Cadherin-17-like protein (ROHU_005002) in Labeo rohita

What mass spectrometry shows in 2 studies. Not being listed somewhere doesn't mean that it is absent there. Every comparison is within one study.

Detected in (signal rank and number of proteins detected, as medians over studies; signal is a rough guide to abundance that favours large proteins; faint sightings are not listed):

kidney  #14 of 820 (1 study)
kidney (Labeo rohita with Edwardsiella tarda)  #19 of 660 (1 study)
intestine  #91 of 2000 (1 study)